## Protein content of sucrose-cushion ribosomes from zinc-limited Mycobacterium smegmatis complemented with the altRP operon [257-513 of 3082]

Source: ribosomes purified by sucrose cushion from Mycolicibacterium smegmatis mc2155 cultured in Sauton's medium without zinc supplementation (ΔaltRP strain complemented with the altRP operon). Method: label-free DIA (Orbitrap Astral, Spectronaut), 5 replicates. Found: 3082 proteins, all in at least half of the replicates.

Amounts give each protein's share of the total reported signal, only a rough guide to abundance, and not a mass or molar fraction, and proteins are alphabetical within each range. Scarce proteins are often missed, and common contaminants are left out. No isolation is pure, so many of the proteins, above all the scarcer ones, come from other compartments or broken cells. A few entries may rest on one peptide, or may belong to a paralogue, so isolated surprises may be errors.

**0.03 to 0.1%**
gene	accession	name
deaD	A0R2A4	ATP-dependent RNA helicase DeaD
dnaX	A0R5R6	DNA polymerase III subunit gamma/tau
ettA	A0R1C3	Energy-dependent translational throttle protein EttA
fgd	A0QQJ4	F420-dependent glucose-6-phosphate dehydrogenase
ftsH	A0R588	ATP-dependent zinc metalloprotease FtsH
garA	A0QYG2	Glycogen accumulation regulator GarA
ligB	A0QUP1	DNA ligase B
mabA	P71534	3-oxoacyl-[acyl-carrier-protein] reductase MabA
MSMEG_0020	A0QNF2	Periplasmic binding protein
MSMEG_0216	A0QNZ3	3-hydroxyacyl-CoA dehydrogenase
MSMEG_0391	A0QPG6	Rmt3 protein
MSMEG_0702	A0QQC1	Monooxygenase
MSMEG_0917	A0QQY2	Transmembrane protein
MSMEG_0959	A0QR24	Conserved transmembrane protein
MSMEG_1053	A0QRB3	Pyrrolo-quinoline quinone
MSMEG_1353	A0QS52	ABC1 family protein
MSMEG_1952	A0QTT0	DNA 3'-5' helicase
MSMEG_1954	A0QTT2	ABC1 family protein
MSMEG_2774	A0QW17	Diguanylate cyclase (Ggdef) domain protein
MSMEG_2788	A0QW31	ATP/GTP-binding integral membrane protein
MSMEG_3045	A0QWS3	Integral membrane protein
MSMEG_3106	A0QWY3	Quinone oxidoreductase
MSMEG_3119	A0QWZ6	ABC transporter, ATP-binding subunit
MSMEG_3144	A0QX21	Membrane protein
MSMEG_3880	A0QZ33	Nitrilase/cyanide hydratase and apolipoprotein N-acyltransferase
MSMEG_4064	A0QZL1	Zinc-binding alcohol dehydrogenase
MSMEG_4362	A0R0E9	Universal stress protein family protein
MSMEG_4709	A0R1D1	Enoyl-CoA hydratase
MSMEG_5068	A0R2D0	Iron-sulfur cluster carrier protein
MSMEG_5130	A0R2I8	Probable monoacyl phosphatidylinositol tetramannoside-binding protein LpqW
MSMEG_5470	A0R3H0	Molybdopterin molybdenumtransferase
MSMEG_5634	A0R3Y0	Toxin
MSMEG_6291	A0R5S1	D-amino-acid dehydrogenase
MSMEG_6309	A0R5T8	ABC transporter, ATP-binding protein
MSMEG_6471	A0R696	Glycine/D-amino acid oxidase
MSMEG_6859	A0R7C5	Oxidoreductase
pdxT	A0QWH0	Pyridoxal 5'-phosphate synthase subunit PdxT
pyrR	A0QWS0	Bifunctional protein PyrR
topoM	A0QPN1	Topoisomerase subunit TopoM
topoN	A0QPN2	Topoisomerase subunit TopoN
trpC	A0QX95	Indole-3-glycerol phosphate synthase
tsf	A0QVB9	Elongation factor Ts
uvrA	A0QYW4	UvrABC system protein A

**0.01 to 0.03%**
gene_name	accession	name
acnA	A0QX20	Aconitate hydratase A
apeB	A0R4G8	Probable M18 family aminopeptidase 2
aroB	A0QWR1	3-dehydroquinate synthase
aroG	A0R033	Phospho-2-dehydro-3-deoxyheptonate aldolase AroG
aspS	A0QWN3	Aspartate--tRNA(Asp/Asn) ligase
atpF	A0R204	ATP synthase subunit b
chdC	A0QW25	Coproheme decarboxylase
coaBC	A0QWT2	Coenzyme A biosynthesis bifunctional protein CoaBC
cspA	A0R5E1	Probable cold shock protein A
dnaA	A0R7K1	Chromosomal replication initiator protein DnaA
dnaJ	A0R0T8	Chaperone protein DnaJ
era	A0R0S7	GTPase Era
fhaB	A0QNG6	FHA domain-containing protein FhaB
ftsZ	A0R012	Cell division protein FtsZ
gdh	A0R1C2	NAD-specific glutamate dehydrogenase
glcB	A0QYF5	Malate synthase G
glmS	O68956	Glutamine--fructose-6-phosphate aminotransferase [isomerizing]
gltA	A0R417	Citrate synthase
glyS	A0R0R9	Glycine--tRNA ligase
guaB	A0QSU3	Inosine-5'-monophosphate dehydrogenase
hemD	A0QR19	Uroporphyrinogen-III synthase
hisF	A0QX87	Imidazole glycerol phosphate synthase subunit HisF
hpf	A0QTK6	Ribosome hibernation promoting factor
hrcA	A0R0T9	Heat-inducible transcription repressor HrcA
hrpA	A0R6L2	ATP-dependent helicase HrpA
ilvE	A0R066	Branched-chain-amino-acid aminotransferase
inhA	P42829	Enoyl-[acyl-carrier-protein] reductase [NADH]
lepB	A0QV43	Signal peptidase I
lgt	A0QX98	Phosphatidylglycerol--prolipoprotein diacylglyceryl transferase
lhr	A0QT91	Lhr helicase/ probable uracil glycosylase
lpdA	A0QQW8	Dihydrolipoyl dehydrogenase
mfd	A0R3C5	Transcription-repair-coupling factor
mfs	A0QWU7	Triacylglyceride transporter MSMEG_3069/MSMEI_2992
mpa	A0QZ54	Proteasome-associated ATPase
mshC	A0QZY0	L-cysteine:1D-myo-inositol 2-amino-2-deoxy-alpha-D-glucopyranoside ligase
MSMEG_0070	A0QNK0	Uncharacterized protein
MSMEG_0234	A0QP11	Metallopeptidase
MSMEG_0317	A0QP93	Integral membrane protein
MSMEG_0373	A0QPE8	3-ketoacyl-CoA thiolase
MSMEG_0387	A0QPG2	Rmt2 protein
MSMEG_0449	A0QPM4	Transporter, major facilitator family protein, putative
MSMEG_0539	A0QPW2	Transcriptional regulator, Crp/Fnr family protein
MSMEG_0551	A0QPX4	ABC nitrate/sulfonate/bicarbonate transporter, ATPase subunit
MSMEG_0576	A0QPZ9	MmpL4 protein
MSMEG_0642	A0QQ64	Hypothetical ABC transporter permease protein YliD
MSMEG_0690	A0QQB0	Iron-sulfur cluster-binding protein
MSMEG_0692	A0QQB2	Molecular chaperone
MSMEG_0767	A0QQI5	Lumazine-binding protein
MSMEG_0823	A0QQN9	Septum formation-related domain-containing protein
MSMEG_0834	A0QQQ0	Tuberculin related peptide
MSMEG_0848	A0QQR3	NADH ubiquinone oxidoreductase subunit 5
MSMEG_0858	A0QQS4	Cell division control protein Cdc48
MSMEG_0920	A0QQY5	Transmembrane protein
MSMEG_0939	A0QR04	exopolyphosphatase
MSMEG_0949	A0QR14	HAD-superfamily protein subfamily protein IB hydrolase, TIGR01490
MSMEG_0975	A0QR39	CobQ/CobB/MinD/ParA nucleotide binding domain-containing protein
MSMEG_0976	A0QR40	Secreted protein
MSMEG_0987	A0QR51	Transmembrane protein
MSMEG_1013	A0QR76	ATP-binding protein
MSMEG_1046	A0QRA5	ABC-type molybdenum transport system, ATPase component
MSMEG_1131	A0QRI7	Tryptophan-rich sensory protein
MSMEG_1193	A0QRP7	TROVE domain protein
MSMEG_1194	A0QRP8	Lipoprotein
MSMEG_1252	A0QRV5	DNA helicase
MSMEG_1341	A0QS41	MaoC family protein
MSMEG_1342	A0QS42	UPF0336 protein MSMEG_1342
MSMEG_1515	A0QSK9	histidine kinase
MSMEG_1517	A0QSL1	Spfh domain/band 7 family protein, putative
MSMEG_1603	A0QSU4	Uncharacterized oxidoreductase MSMEG_1603/MSMEI_1564
MSMEG_1655	A0QSZ4	Hydrolase, alpha/beta fold family protein, putative
MSMEG_1671	A0QT09	Succinate dehydrogenase hydrophobic membrane anchor protein SdhD
MSMEG_1681	A0QT19	Endoribonuclease L-PSP superfamily protein
MSMEG_1736	A0QT70	Glycerol-3-phosphate dehydrogenase
MSMEG_1765	A0QT99	Restriction endonuclease family protein
MSMEG_1818	A0QTF0	Bacterial membrane flanked domain protein
MSMEG_1934	A0QTR2	ATP-binding protein
MSMEG_1938	A0QTR6	Aminoglycoside phosphotransferase
MSMEG_1958	A0QTT6	endopeptidase La
MSMEG_1981	A0QTV7	Deazaflavin-dependent nitroreductase family protein
MSMEG_2027	A0QU01	Nitroreductase
MSMEG_2081	A0QU54	Acyl-CoA dehydrogenase
MSMEG_2090	A0QU62	Cell division protein FtsX
MSMEG_2528	A0QVC7	Glycerate kinase
MSMEG_2575	A0QVH4	Transmembrane protein
MSMEG_2668	A0QVR6	Transmembrane protein
MSMEG_2728	A0QVX4	Glutamate transport ATP-binding protein GluA
MSMEG_2731	A0QVX6	Uncharacterized protein MSMEG_2731/MSMEI_2664
MSMEG_2739	A0QVY4	LGFP repeat protein
MSMEG_2766	A0QW09	DUF3710 domain-containing protein
MSMEG_2773	A0QW16	RNA methyltransferase
MSMEG_2786	A0QW29	Hydrolase, alpha/beta fold family protein
MSMEG_2793	A0QW36	histidine kinase
MSMEG_2963	A0QWJ4	Bacterial extracellular solute-binding protein, family protein 5
MSMEG_3056	A0QWT4	ABC transporter ATP-binding protein
MSMEG_3057	A0QWT5	ABC-type metal ion transport system, permease component
MSMEG_3080	A0QWV8	Putative gluconeogenesis factor
MSMEG_3140	A0QX17	ABC transporter ATP-binding protein, possibly in EF-3 subfamily protein
MSMEG_3154	A0QX31	Membrane protein implicated in regulation of membrane protease activity
MSMEG_3249	A0QXC2	Branched-chain amino acid ABC transporter, permease protein
MSMEG_3251	A0QXC4	Branched-chain amino acid ABC transporter ATP-binding protein
MSMEG_3434	A0QXV0	Peptidyl-prolyl cis-trans isomerase
MSMEG_3437	A0QXV3	Esterase family protein
MSMEG_3457	A0QXX3	NADH:ubiquinone reductase (non-electrogenic)
MSMEG_3581	A0QY96	FabG protein
MSMEG_3637	A0QYF2	CBS domain protein
MSMEG_3641	A0QYF6	VWFA domain-containing protein
MSMEG_3645	A0QYG0	BFN domain-containing protein
MSMEG_3663	A0QYH8	Oxidoreductase
MSMEG_3667	A0QYI2	Carboxylic ester hydrolase
MSMEG_3689	A0QYK4	Sodium:solute symporter
MSMEG_3767	A0QYS3	Acyl-CoA synthase
MSMEG_3879	A0QZ32	Short chain dehydrogenase
MSMEG_3908	A0QZ60	Thioesterase
MSMEG_4196	A0QZY7	LppL protein
MSMEG_4252	A0R041	Polyketide cyclase / dehydrase and lipid transport
MSMEG_4254	A0R042	Acyl-CoA synthetase
MSMEG_4260	A0R049	Probable cytochrome c oxidase subunit 3
MSMEG_4263	A0R052	Cytochrome bc1 complex cytochrome b subunit
MSMEG_4268	A0R057	cytochrome-c oxidase
MSMEG_4288	A0R078	Integral membrane protein
MSMEG_4296	A0R085	Protease
MSMEG_4349	A0R0D6	Conserved hypothetical proline rich protein
MSMEG_4399	A0R0I6	Mucin
MSMEG_4463	A0R0P8	CalR5 protein
MSMEG_4682	A0R1A5	Na+/H+ antiporter
MSMEG_4705	A0R1C8	Diacylglycerol O-acyltransferase
MSMEG_4753	A0R1H3	thioredoxin-dependent peroxiredoxin
MSMEG_4948	A0R212	L-threonylcarbamoyladenylate synthase
MSMEG_4999	A0R261	Bacterial extracellular solute-binding protein, family protein 5
MSMEG_5000	A0R264	Transcriptional regulator, LysR family protein
MSMEG_5010	A0R273	Smu12A
MSMEG_5017	A0R280	Lipoprotein
MSMEG_5053	A0R2B5	Short chain alcohol dehydrogenase
MSMEG_5060	A0R2C2	ABC transporter, permease protein SugA
MSMEG_5061	A0R2C3	Bacterial extracellular solute-binding protein
MSMEG_5102	A0R2G3	ABC transporter ATP-binding protein
MSMEG_5167	A0R2M5	Major facilitator superfamily protein MFS_1
MSMEG_5179	A0R2N7	DoxX subfamily protein, putative
MSMEG_5183	A0R2P1	3-Hydroxyacyl-CoA dehydrogenase
MSMEG_5262	A0R2X0	DUF4307 domain-containing protein
MSMEG_5452	A0R3F3	DUF5642 domain-containing protein
MSMEG_5504	A0R3K4	Conserved secreted protein
MSMEG_5538	A0R3N8	[NADP+] succinate-semialdehyde dehydrogenase
MSMEG_5659	A0R404	ABC transporter, ATP-binding protein
MSMEG_5677	A0R422	Mycothiol-dependent maleylpyruvate isomerase metal-binding domain-containing protein
MSMEG_5694	A0R439	DUF2771 domain-containing protein
MSMEG_5697	A0R442	Integral membrane protein
MSMEG_5715	A0R461	Luciferase-like domain-containing protein
MSMEG_5785	A0R4C5	Probable exported protein
MSMEG_5786	A0R4C6	Thiredoxin
MSMEG_5789	A0R4C9	Putative thiosulfate sulfurtransferase
MSMEG_5893	A0R4N1	Mammalian cell entry protein
MSMEG_5924	A0R4R2	Lipoprotein LpqN
MSMEG_6046	A0R532	Cation ABC transporter, ATP-binding protein, putative
MSMEG_6064	A0R548	Lipoprotein
MSMEG_6137	A0R5C0	Non-ribosomal peptide synthetase
MSMEG_6186	A0R5G8	Thioredoxin domain-containing protein
MSMEG_6193	A0R5H5	Anion-transporting ATPase
MSMEG_6195	A0R5H6	Ion-transporting ATPase
MSMEG_6201	A0R5I3	Transglycosylase
MSMEG_6220	A0R5K1	Lipoprotein
MSMEG_6257	A0R5N8	Aspartokinase
MSMEG_6387	A0R612	Probable arabinosyltransferase A
MSMEG_6389	A0R614	Probable arabinosyltransferase A
MSMEG_6400	A0R625	Probable conserved transmembrane protein
MSMEG_6402	A0R627	Decaprenylphosphoryl-5-phosphoribose phosphatase
MSMEG_6434	A0R659	Uncharacterized protein
MSMEG_6452	A0R678	[NADP+] succinate-semialdehyde dehydrogenase
MSMEG_6502	A0R6C7	EfeO-type cupredoxin-like domain-containing protein
MSMEG_6595	A0R6L9	Secreted protein
MSMEG_6726	A0R6Z6	ABC transporter, permease protein
MSMEG_6761	A0R730	Glycerol-3-phosphate dehydrogenase
MSMEG_6892	A0R7F4	Replicative DNA helicase
MSMEG_6938	A0R7J3	ParB-like partition proteins
ndk	O85501	Nucleoside diphosphate kinase
otsA	A0R4M9	Trehalose-6-phosphate synthase
pafA	A0QZ42	Pup--protein ligase
pdtaS	A0QTP6	Sensor histidine kinase PdtaS
pepN	A0R1B3	Aminopeptidase N
phoU	A0R4B7	Phosphate-specific transport system accessory protein PhoU
pknB	A0QNG1	Serine/threonine-protein kinase PknB
pknG	A0QQK3	Serine/threonine-protein kinase PknG
pks	Q3L885	Polyketide synthase
pntB	A0QNN7	NAD(P) transhydrogenase subunit beta
ponA1	A0R7G2	Penicillin-binding protein 1A
prcA	A0QZ46	Proteasome subunit alpha
proC	A0QR08	Pyrroline-5-carboxylate reductase
prrA	A0R407	DNA-binding response regulator PrrA
purH	A0R3L4	Bifunctional purine biosynthesis protein PurH
purL	A0R4G4	Phosphoribosylformylglycinamidine synthase subunit PurL
purT	A0QQI4	Phosphoribosylglycinamide formyltransferase 2
pyc	A0QV14	Pyruvate carboxylase
pyk	A0QXA3	Pyruvate kinase
pyrC	A0QWS2	Dihydroorotase
radA	A0R563	DNA repair protein RadA
recB	A0QS29	RecBCD enzyme subunit RecB
rimP	A0QVM3	Ribosome maturation factor RimP
rluB	A0QYQ1	Pseudouridine synthase
rne	A0R152	Ribonuclease E
sdhC	A0QT10	Succinate dehydrogenase, cytochrome b556 subunit
sigA	A0QW02	RNA polymerase sigma factor SigA
soj	A0QYQ4	SpoOJ regulator protein
sufD	A0QX00	FeS assembly protein SufD
sun	A0QWU3	Ribosomal RNA small subunit methyltransferase B
tal	A0QWX9	Transaldolase
thpA	A0QYB5	D-threitol-binding protein
thrS	A0QWG2	Threonine--tRNA ligase
tkt	A0QWY0	Transketolase
topA	A0R5D9	DNA topoisomerase 1
trpA	A0QX97	Tryptophan synthase alpha chain
truB	A0QVP8	tRNA pseudouridine synthase B
typA	A0R2J0	Large ribosomal subunit assembly factor BipA
xth	A0QSZ5	Exodeoxyribonuclease III
ychF	A0R2T0	Ribosome-binding ATPase YchF